## Soluble secretome of untreated human Caco-2 colorectal cancer cells (1 to 180 of 2165)

Caco-2 colorectal adenocarcinoma cells were cultured for 18 hours without lipopolysaccharide. Their medium was concentrated and cleared of vesicles at 100,000 g, and the soluble proteins were analysed. Caco-2 cells can differentiate into enterocyte-like cells and are known to make some proteins that are typical of liver.

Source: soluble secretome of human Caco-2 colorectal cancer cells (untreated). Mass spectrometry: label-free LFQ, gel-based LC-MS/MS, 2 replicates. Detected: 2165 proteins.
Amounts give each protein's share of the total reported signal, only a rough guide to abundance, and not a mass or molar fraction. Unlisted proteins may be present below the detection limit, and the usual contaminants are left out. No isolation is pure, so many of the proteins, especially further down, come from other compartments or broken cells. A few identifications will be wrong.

{"gene": "FN1", "protein": "Fibronectin", "share (%)": 5.7, "usual location": "secreted and extracellular space"}
{"gene": "APOE", "protein": "Apolipoprotein E", "share (%)": 2.5, "usual location": "secreted and extracellular space"}
{"gene": "TPI1", "protein": "Triosephosphate isomerase", "share (%)": 2, "usual location": "cytoplasm"}
{"gene": "ENO1", "protein": "Alpha-enolase", "share (%)": 1.8, "usual location": "cytoplasm and cell membrane"}
{"gene": "PDIA3", "protein": "Protein disulfide-isomerase A3", "share (%)": 1.7, "usual location": "endoplasmic reticulum and melanosome"}
{"gene": "HSPA5", "protein": "Endoplasmic reticulum chaperone BiP", "share (%)": 1.4, "usual location": "endoplasmic reticulum and melanosome"}
{"gene": "CES1/CES1P1", "protein": "Liver carboxylesterase 1", "share (%)": 1.2, "usual location": "endoplasmic reticulum and cytoplasm"}
{"gene": "HNRNPA1", "protein": "Heterogeneous nuclear ribonucleoprotein A1", "share (%)": 1.1, "usual location": "nucleus and cytoplasm"}
{"gene": "ALDOA", "protein": "Fructose-bisphosphate aldolase A", "share (%)": 1, "usual location": "cytoplasm and myofibril"}
{"gene": "H2AC14/H2AC12/H2AC18/…", "protein": "Histone H2A type 1-J", "share (%)": 1, "usual location": "nucleus and chromosome"}
{"gene": "KRT18", "protein": "Keratin, type I cytoskeletal 18", "share (%)": 1, "usual location": "nucleus and cytoplasm"}
{"gene": "H4C1", "protein": "Histone H4", "share (%)": 0.99, "usual location": "nucleus and chromosome"}
{"gene": "EEF1A1/EEF1A1P5", "protein": "Elongation factor 1-alpha 1", "share (%)": 0.99, "usual location": "cytoplasm and nucleus"}
{"gene": "LDHB/LDHC", "protein": "L-lactate dehydrogenase B chain", "share (%)": 0.98, "usual location": "cytoplasm and mitochondrion"}
{"gene": "C3", "protein": "Complement C3", "share (%)": 0.91, "usual location": "secreted and cell surface"}
{"gene": "LDHA", "protein": "L-lactate dehydrogenase A chain", "share (%)": 0.9, "usual location": "cytoplasm"}
{"gene": "PSAP", "protein": "Prosaposin", "share (%)": 0.88, "usual location": "lysosome and secreted"}
{"gene": "HSPA8", "protein": "Heat shock cognate 71 kDa protein", "share (%)": 0.84, "usual location": "cytoplasm and melanosome"}
{"gene": "ACTN4", "protein": "Alpha-actinin-4", "share (%)": 0.82, "usual location": "nucleus and cytoplasm"}
{"gene": "NPC2", "protein": "NPC intracellular cholesterol transporter 2", "share (%)": 0.82, "usual location": "secreted and endoplasmic reticulum"}
{"gene": "PRDX1", "protein": "Peroxiredoxin-1", "share (%)": 0.79, "usual location": "cytoplasm and melanosome"}
{"gene": "HNRNPA2B1", "protein": "Heterogeneous nuclear ribonucleoproteins A2/B1", "share (%)": 0.78, "usual location": "nucleus and nucleoplasm"}
{"gene": "AGT", "protein": "Angiotensinogen", "share (%)": 0.74, "usual location": "secreted"}
{"gene": "GSTP1", "protein": "Glutathione S-transferase P", "share (%)": 0.74, "usual location": "cytoplasm and mitochondrion"}
{"gene": "HSP90AB1/HSP90AB3P", "protein": "Heat shock protein HSP 90-beta", "share (%)": 0.73, "usual location": "cytoplasm and melanosome"}
{"gene": "HSP90B1/HSP90B2P", "protein": "Endoplasmin", "share (%)": 0.73, "usual location": "endoplasmic reticulum and sarcoplasmic reticulum lumen"}
{"gene": "SPTBN1", "protein": "Spectrin beta chain, non-erythrocytic 1", "share (%)": 0.72, "usual location": "cytoplasm and cytoskeleton"}
{"gene": "GANAB", "protein": "Neutral alpha-glucosidase AB", "share (%)": 0.71, "usual location": "endoplasmic reticulum and Golgi"}
{"gene": "B2M", "protein": "Beta-2-microglobulin", "share (%)": 0.7, "usual location": "secreted and cell surface"}
{"gene": "LGALS3", "protein": "Galectin-3", "share (%)": 0.68, "usual location": "cytoplasm and nucleus"}
{"gene": "SPTAN1", "protein": "Spectrin alpha chain, non-erythrocytic 1", "share (%)": 0.67, "usual location": "cytoplasm and cytoskeleton"}
{"gene": "GPC3/ERO1A", "protein": "Glypican-3", "share (%)": 0.65, "usual location": "cell membrane"}
{"gene": "FBLN1", "protein": "Fibulin-1", "share (%)": 0.63, "usual location": "secreted and extracellular space"}
{"gene": "H2BC14/H2BC15/H2BC9/…", "protein": "Histone H2B type 1-M", "share (%)": 0.63, "usual location": "nucleus and chromosome"}
{"gene": "YWHAZ", "protein": "14-3-3 protein zeta/delta", "share (%)": 0.62, "usual location": "cytoplasm and melanosome"}
{"gene": "CST3", "protein": "Cystatin-C", "share (%)": 0.61, "usual location": "secreted"}
{"gene": "CTSD", "protein": "Cathepsin D", "share (%)": 0.6, "usual location": "lysosome and melanosome"}
{"gene": "PGK1", "protein": "Phosphoglycerate kinase 1", "share (%)": 0.6, "usual location": "cytoplasm and cytosol"}
{"gene": "GSTA1/GSTA3/GSTA5", "protein": "Glutathione S-transferase A1", "share (%)": 0.56, "usual location": "cytoplasm"}
{"gene": "H3C15/H3-3A/H3-4/…", "protein": "Histone H3.2", "share (%)": 0.54, "usual location": "nucleus and chromosome"}
{"gene": "PPIA/PPIAL4A/PPIAL4D", "protein": "Peptidyl-prolyl cis-trans isomerase A", "share (%)": 0.51, "usual location": "cytoplasm and secreted"}
{"gene": "TKT", "protein": "Transketolase", "share (%)": 0.49, "usual location": ""}
{"gene": "CKB", "protein": "Creatine kinase B-type", "share (%)": 0.48, "usual location": "cytoplasm and cytosol"}
{"gene": "CDH1", "protein": "Cadherin-1", "share (%)": 0.48, "usual location": "cell junction and adherens junction"}
{"gene": "LMNA", "protein": "Prelamin-A/C", "share (%)": 0.47, "usual location": "nucleus and nucleoplasm"}
{"gene": "CTSA", "protein": "Lysosomal protective protein", "share (%)": 0.46, "usual location": "lysosome"}
{"gene": "LAMA5", "protein": "Laminin subunit alpha-5", "share (%)": 0.43, "usual location": "secreted and extracellular space"}
{"gene": "TUBB4B", "protein": "Tubulin beta-4B chain", "share (%)": 0.43, "usual location": "cytoplasm and cytoskeleton"}
{"gene": "P4HB", "protein": "Protein disulfide-isomerase", "share (%)": 0.43, "usual location": "endoplasmic reticulum and melanosome"}
{"gene": "PGAM1/PGAM4/PGAM2", "protein": "Phosphoglycerate mutase 1", "share (%)": 0.43, "usual location": ""}
{"gene": "FLNB", "protein": "Filamin-B", "share (%)": 0.43, "usual location": "cytoplasm and cell cortex"}
{"gene": "GAPDH/GAPDHS", "protein": "Glyceraldehyde-3-phosphate dehydrogenase", "share (%)": 0.42, "usual location": "cytoplasm and cytosol"}
{"gene": "GSN/DNAI7", "protein": "Gelsolin", "share (%)": 0.41, "usual location": "cytoplasm and cytoskeleton"}
{"gene": "LAMC1", "protein": "Laminin subunit gamma-1", "share (%)": 0.37, "usual location": "secreted and extracellular space"}
{"gene": "PRKCSH", "protein": "Glucosidase 2 subunit beta", "share (%)": 0.37, "usual location": "endoplasmic reticulum"}
{"gene": "TGFBI", "protein": "Transforming growth factor-beta-induced protein ig-h3", "share (%)": 0.36, "usual location": "secreted and extracellular space"}
{"gene": "CALR", "protein": "Calreticulin", "share (%)": 0.36, "usual location": "endoplasmic reticulum and cytoplasm"}
{"gene": "RRBP1", "protein": "Ribosome-binding protein 1", "share (%)": 0.36, "usual location": "endoplasmic reticulum"}
{"gene": "RPS27A/UBA52", "protein": "Ubiquitin-ribosomal protein eS31 fusion protein", "share (%)": 0.35, "usual location": "cytoplasm and nucleus"}
{"gene": "AGR2", "protein": "Anterior gradient protein 2 homolog", "share (%)": 0.35, "usual location": "secreted and endoplasmic reticulum"}
{"gene": "PKM/PKLR", "protein": "Pyruvate kinase PKM", "share (%)": 0.34, "usual location": "cytoplasm and nucleus"}
{"gene": "APLP2", "protein": "Amyloid beta precursor like protein 2", "share (%)": 0.34, "usual location": "cell membrane and nucleus"}
{"gene": "HEXB", "protein": "Beta-hexosaminidase subunit beta", "share (%)": 0.34, "usual location": "lysosome and cytoplasmic vesicle"}
{"gene": "TPM3", "protein": "Tropomyosin alpha-3 chain", "share (%)": 0.33, "usual location": "cytoplasm and cytoskeleton"}
{"gene": "CTSB", "protein": "Cathepsin B", "share (%)": 0.33, "usual location": "lysosome and melanosome"}
{"gene": "YWHAB", "protein": "14-3-3 protein beta/alpha", "share (%)": 0.33, "usual location": "cytoplasm and melanosome"}
{"gene": "VIL1/AVIL", "protein": "Villin-1", "share (%)": 0.33, "usual location": "cytoplasm and cytoskeleton"}
{"gene": "CLIC1", "protein": "Chloride intracellular channel protein 1", "share (%)": 0.33, "usual location": "nucleus and cytoplasm"}
{"gene": "CTSZ", "protein": "Cathepsin Z", "share (%)": 0.32, "usual location": "lysosome"}
{"gene": "NEU1", "protein": "Sialidase-1", "share (%)": 0.32, "usual location": "lysosome and cell membrane"}
{"gene": "APOD", "protein": "Apolipoprotein D", "share (%)": 0.32, "usual location": "secreted"}
{"gene": "GPI", "protein": "Glucose-6-phosphate isomerase", "share (%)": 0.31, "usual location": "cytoplasm and secreted"}
{"gene": "IDH1", "protein": "Isocitrate dehydrogenase [NADP] cytoplasmic", "share (%)": 0.3, "usual location": "cytoplasm and cytosol"}
{"gene": "CFL1", "protein": "Cofilin-1", "share (%)": 0.3, "usual location": "nucleus and cytoplasm"}
{"gene": "CTSC", "protein": "Dipeptidyl peptidase 1", "share (%)": 0.3, "usual location": "lysosome"}
{"gene": "PRDX6", "protein": "Peroxiredoxin-6", "share (%)": 0.29, "usual location": "cytoplasm and lysosome"}
{"gene": "MMP1", "protein": "Interstitial collagenase", "share (%)": 0.29, "usual location": "secreted and extracellular space"}
{"gene": "YWHAE", "protein": "14-3-3 protein epsilon", "share (%)": 0.29, "usual location": "nucleus and cytoplasm"}
{"gene": "PRKCA/PRKCG/PRKCB", "protein": "Protein kinase C alpha type", "share (%)": 0.29, "usual location": "cytoplasm and cell membrane"}
{"gene": "PDIA4", "protein": "Protein disulfide-isomerase A4", "share (%)": 0.28, "usual location": "endoplasmic reticulum and melanosome"}
{"gene": "HSP90AA1/HSP90AA2P/HSP90AA4P", "protein": "Heat shock protein HSP 90-alpha", "share (%)": 0.28, "usual location": "nucleus and cytoplasm"}
{"gene": "HSPA1A", "protein": "Heat shock 70 kDa protein 1A/1B", "share (%)": 0.28, "usual location": ""}
{"gene": "CLSTN1", "protein": "Calsyntenin-1", "share (%)": 0.28, "usual location": "postsynaptic cell membrane and endoplasmic reticulum"}
{"gene": "AHCY", "protein": "Adenosylhomocysteinase", "share (%)": 0.27, "usual location": "cytoplasm and melanosome"}
{"gene": "ALDH1A1/ALDH1A2", "protein": "Aldehyde dehydrogenase 1A1", "share (%)": 0.26, "usual location": "cytoplasm and cytosol"}
{"gene": "GGH", "protein": "Gamma-glutamyl hydrolase", "share (%)": 0.26, "usual location": "secreted and extracellular space"}
{"gene": "EEF2", "protein": "Elongation factor 2", "share (%)": 0.25, "usual location": "cytoplasm and nucleus"}
{"gene": "LAMB1", "protein": "Laminin subunit beta-1", "share (%)": 0.25, "usual location": "secreted and extracellular space"}
{"gene": "PPIB", "protein": "Peptidyl-prolyl cis-trans isomerase B", "share (%)": 0.25, "usual location": "virion and endoplasmic reticulum"}
{"gene": "CDH17", "protein": "Cadherin-17", "share (%)": 0.24, "usual location": "cell membrane"}
{"gene": "NCL", "protein": "Nucleolin", "share (%)": 0.24, "usual location": "nucleus and nucleolus"}
{"gene": "CTSV/CTSL3P/CTSK", "protein": "Cathepsin L2", "share (%)": 0.24, "usual location": "lysosome"}
{"gene": "FASN", "protein": "Fatty acid synthase", "share (%)": 0.23, "usual location": "cytoplasm and melanosome"}
{"gene": "F11R", "protein": "Junctional adhesion molecule A", "share (%)": 0.23, "usual location": "cell junction and tight junction"}
{"gene": "FLNA", "protein": "Filamin-A", "share (%)": 0.23, "usual location": "cytoplasm and cell cortex"}
{"gene": "EZR", "protein": "Ezrin", "share (%)": 0.23, "usual location": "apical cell membrane and cell projection"}
{"gene": "DKK1/DKK2", "protein": "Dickkopf-related protein 1", "share (%)": 0.23, "usual location": "secreted"}
{"gene": "GDI2", "protein": "Rab GDP dissociation inhibitor beta", "share (%)": 0.23, "usual location": "cytoplasm and membrane"}
{"gene": "HSPG2", "protein": "Basement membrane-specific heparan sulfate proteoglycan core protein", "share (%)": 0.22, "usual location": "secreted and extracellular space"}
{"gene": "FABP1", "protein": "Fatty acid-binding protein, liver", "share (%)": 0.22, "usual location": "cytoplasm"}
{"gene": "NME2", "protein": "Nucleoside diphosphate kinase B", "share (%)": 0.22, "usual location": "cytoplasm and cell projection"}
{"gene": "PFN1", "protein": "Profilin-1", "share (%)": 0.22, "usual location": "cytoplasm and cytoskeleton"}
{"gene": "MDH1", "protein": "Malate dehydrogenase, cytoplasmic", "share (%)": 0.22, "usual location": "cytoplasm and cytosol"}
{"gene": "MSN", "protein": "Moesin", "share (%)": 0.22, "usual location": "cell membrane and cytoplasm"}
{"gene": "TPP1", "protein": "Tripeptidyl-peptidase 1", "share (%)": 0.22, "usual location": "lysosome and melanosome"}
{"gene": "CLTC", "protein": "Clathrin heavy chain 1", "share (%)": 0.22, "usual location": "cytoplasmic vesicle membrane and membrane"}
{"gene": "LGALS3BP", "protein": "Galectin-3-binding protein", "share (%)": 0.21, "usual location": "secreted and extracellular space"}
{"gene": "PRDX2", "protein": "Peroxiredoxin-2", "share (%)": 0.21, "usual location": "cytoplasm"}
{"gene": "SDF4", "protein": "45 kDa calcium-binding protein", "share (%)": 0.2, "usual location": "Golgi and cytoplasm"}
{"gene": "TIMP2", "protein": "Metalloproteinase inhibitor 2", "share (%)": 0.2, "usual location": "secreted"}
{"gene": "PDIA6", "protein": "Protein disulfide-isomerase A6", "share (%)": 0.19, "usual location": "endoplasmic reticulum and cell membrane"}
{"gene": "CSE1L", "protein": "Exportin-2", "share (%)": 0.19, "usual location": "cytoplasm and nucleus"}
{"gene": "GSTO1", "protein": "Glutathione S-transferase omega-1", "share (%)": 0.19, "usual location": "cytoplasm and cytosol"}
{"gene": "GDF15", "protein": "Growth/differentiation factor 15", "share (%)": 0.19, "usual location": "secreted"}
{"gene": "SPON1", "protein": "Spondin-1", "share (%)": 0.18, "usual location": "secreted and extracellular space"}
{"gene": "PTBP1", "protein": "Polypyrimidine tract-binding protein 1", "share (%)": 0.18, "usual location": "nucleus"}
{"gene": "PEBP1", "protein": "Phosphatidylethanolamine-binding protein 1", "share (%)": 0.18, "usual location": "cytoplasm"}
{"gene": "CPVL", "protein": "Probable serine carboxypeptidase CPVL", "share (%)": 0.18, "usual location": ""}
{"gene": "HNRNPK", "protein": "Heterogeneous nuclear ribonucleoprotein K", "share (%)": 0.18, "usual location": "cytoplasm and nucleus"}
{"gene": "TFRC/TFR2", "protein": "Transferrin receptor protein 1", "share (%)": 0.18, "usual location": "cell membrane and melanosome"}
{"gene": "ERP29", "protein": "Endoplasmic reticulum resident protein 29", "share (%)": 0.18, "usual location": "endoplasmic reticulum and melanosome"}
{"gene": "SERPINH1", "protein": "Serpin H1", "share (%)": 0.17, "usual location": "endoplasmic reticulum"}
{"gene": "PROS1", "protein": "Vitamin K-dependent protein S", "share (%)": 0.17, "usual location": "secreted"}
{"gene": "PI3", "protein": "Elafin", "share (%)": 0.17, "usual location": "secreted"}
{"gene": "GNS", "protein": "N-acetylglucosamine-6-sulfatase", "share (%)": 0.16, "usual location": "lysosome"}
{"gene": "MYH9/ACIN1", "protein": "Myosin-9", "share (%)": 0.16, "usual location": "cytoplasm and cytoskeleton"}
{"gene": "EEF1G", "protein": "Elongation factor 1-gamma", "share (%)": 0.16, "usual location": ""}
{"gene": "PRSS22", "protein": "Brain-specific serine protease 4", "share (%)": 0.16, "usual location": "secreted"}
{"gene": "CALU", "protein": "Calumenin", "share (%)": 0.15, "usual location": "endoplasmic reticulum and Golgi"}
{"gene": "SPINK1", "protein": "Serine protease inhibitor Kazal-type 1", "share (%)": 0.15, "usual location": "secreted"}
{"gene": "RAN", "protein": "GTP-binding nuclear protein Ran", "share (%)": 0.15, "usual location": "nucleus and cytoplasm"}
{"gene": "TALDO1", "protein": "Transaldolase", "share (%)": 0.15, "usual location": "nucleus and cytoplasm"}
{"gene": "KPNB1", "protein": "Importin subunit beta-1", "share (%)": 0.15, "usual location": "cytoplasm and nucleus"}
{"gene": "PRSS8", "protein": "Prostasin", "share (%)": 0.15, "usual location": "cell membrane and secreted"}
{"gene": "DPP4", "protein": "Dipeptidyl peptidase 4", "share (%)": 0.15, "usual location": "secreted and cell membrane"}
{"gene": "ACTA1/ACTC1/ACTG2/…", "protein": "Actin, alpha skeletal muscle", "share (%)": 0.14, "usual location": "cytoplasm and cytoskeleton"}
{"gene": "MDH2", "protein": "Malate dehydrogenase, mitochondrial", "share (%)": 0.14, "usual location": "mitochondrion"}
{"gene": "HYOU1/TEX15", "protein": "Hypoxia up-regulated protein 1", "share (%)": 0.14, "usual location": "endoplasmic reticulum"}
{"gene": "CLU", "protein": "Clusterin", "share (%)": 0.14, "usual location": "secreted and cytoplasm"}
{"gene": "QPRT", "protein": "Nicotinate-nucleotide pyrophosphorylase [carboxylating]", "share (%)": 0.14, "usual location": ""}
{"gene": "AGRN", "protein": "Agrin", "share (%)": 0.14, "usual location": "secreted and extracellular space"}
{"gene": "UGGT1", "protein": "UDP-glucose:glycoprotein glucosyltransferase 1", "share (%)": 0.14, "usual location": "endoplasmic reticulum"}
{"gene": "NUCB1", "protein": "Nucleobindin-1", "share (%)": 0.14, "usual location": "Golgi and cytoplasm"}
{"gene": "DDB1", "protein": "DNA damage-binding protein 1", "share (%)": 0.14, "usual location": "cytoplasm and nucleus"}
{"gene": "GM2A", "protein": "Ganglioside GM2 activator", "share (%)": 0.14, "usual location": "lysosome"}
{"gene": "TAGLN2/TAGLN3", "protein": "Transgelin-2", "share (%)": 0.13, "usual location": ""}
{"gene": "DDX39B", "protein": "Spliceosome RNA helicase DDX39B", "share (%)": 0.13, "usual location": "nucleus and cytoplasm"}
{"gene": "HNRNPC/HNRNPCL1", "protein": "Heterogeneous nuclear ribonucleoproteins C1/C2", "share (%)": 0.13, "usual location": "nucleus"}
{"gene": "COL6A1", "protein": "Collagen alpha-1(VI) chain", "share (%)": 0.13, "usual location": "secreted and extracellular space"}
{"gene": "ILF3", "protein": "Interleukin enhancer-binding factor 3", "share (%)": 0.13, "usual location": "nucleus and nucleolus"}
{"gene": "GOLM1", "protein": "Golgi membrane protein 1", "share (%)": 0.13, "usual location": "Golgi"}
{"gene": "POFUT1", "protein": "GDP-fucose protein O-fucosyltransferase 1", "share (%)": 0.13, "usual location": "endoplasmic reticulum"}
{"gene": "EEA1", "protein": "Early endosome antigen 1", "share (%)": 0.13, "usual location": "cytoplasm and early endosome membrane"}
{"gene": "MIF", "protein": "Macrophage migration inhibitory factor", "share (%)": 0.13, "usual location": "secreted and cytoplasm"}
{"gene": "XRCC5", "protein": "X-ray repair cross-complementing protein 5", "share (%)": 0.12, "usual location": "nucleus and nucleolus"}
{"gene": "HSPE1", "protein": "10 kDa heat shock protein, mitochondrial", "share (%)": 0.12, "usual location": "mitochondrion"}
{"gene": "PABPC1/PABPC3/PABPC5", "protein": "Polyadenylate-binding protein 1", "share (%)": 0.12, "usual location": "cytoplasm and stress granule"}
{"gene": "APP", "protein": "Amyloid-beta precursor protein", "share (%)": 0.12, "usual location": "cell membrane and membrane"}
{"gene": "GLO1", "protein": "Lactoylglutathione lyase", "share (%)": 0.12, "usual location": ""}
{"gene": "MDK", "protein": "Midkine", "share (%)": 0.12, "usual location": "secreted"}
{"gene": "ST14", "protein": "Suppressor of tumorigenicity 14 protein", "share (%)": 0.12, "usual location": "membrane"}
{"gene": "ERP44", "protein": "Endoplasmic reticulum resident protein 44", "share (%)": 0.11, "usual location": "endoplasmic reticulum"}
{"gene": "PGD", "protein": "6-phosphogluconate dehydrogenase, decarboxylating", "share (%)": 0.11, "usual location": "cytoplasm"}
{"gene": "COL12A1", "protein": "Collagen alpha-1(XII) chain", "share (%)": 0.11, "usual location": "secreted and extracellular space"}
{"gene": "PLOD1", "protein": "Procollagen-lysine,2-oxoglutarate 5-dioxygenase 1", "share (%)": 0.11, "usual location": "rough endoplasmic reticulum membrane"}
{"gene": "GLG1", "protein": "Golgi apparatus protein 1", "share (%)": 0.11, "usual location": "Golgi and cytoplasm"}
{"gene": "SYNCRIP", "protein": "Heterogeneous nuclear ribonucleoprotein Q", "share (%)": 0.11, "usual location": "cytoplasm and microsome"}
{"gene": "NPM1", "protein": "Nucleophosmin", "share (%)": 0.11, "usual location": "nucleus and nucleolus"}
{"gene": "XRCC6", "protein": "X-ray repair cross-complementing protein 6", "share (%)": 0.11, "usual location": "nucleus and chromosome"}
{"gene": "RPL10A", "protein": "Large ribosomal subunit protein uL1", "share (%)": 0.11, "usual location": "cytoplasm"}
{"gene": "PCSK9", "protein": "Proprotein convertase subtilisin/kexin type 9", "share (%)": 0.11, "usual location": "cytoplasm and secreted"}
{"gene": "LAMC2", "protein": "Laminin subunit gamma-2", "share (%)": 0.11, "usual location": "secreted and extracellular space"}
{"gene": "LMAN2", "protein": "Vesicular integral-membrane protein VIP36", "share (%)": 0.11, "usual location": "endoplasmic reticulum and Golgi"}
{"gene": "CCT8", "protein": "T-complex protein 1 subunit theta", "share (%)": 0.11, "usual location": "cytoplasm and cytoskeleton"}
{"gene": "PARK7", "protein": "Parkinson disease protein 7", "share (%)": 0.11, "usual location": "cell membrane and cytoplasm"}
{"gene": "SNRPD2", "protein": "Small nuclear ribonucleoprotein Sm D2", "share (%)": 0.11, "usual location": "cytoplasm and cytosol"}
{"gene": "YWHAQ", "protein": "14-3-3 protein theta", "share (%)": 0.11, "usual location": "cytoplasm"}
{"gene": "PLOD3", "protein": "Multifunctional procollagen lysine hydroxylase and glycosyltransferase LH3", "share (%)": 0.11, "usual location": "rough endoplasmic reticulum and endoplasmic reticulum"}
{"gene": "PSMB6", "protein": "Proteasome subunit beta type-6", "share (%)": 0.1, "usual location": "cytoplasm and nucleus"}
{"gene": "FUCA2", "protein": "Plasma alpha-L-fucosidase", "share (%)": 0.1, "usual location": "secreted"}

Fibronectin and apolipoprotein E lead the list, with complement C3, angiotensinogen, fibulin-1, glypican-3 and carboxylesterase 1 also prominent, in line with the hepatic-like secretory repertoire of Caco-2 cells. Because the culture medium contained fetal bovine serum, a small contribution of conserved serum proteins such as fibronectin cannot be fully excluded.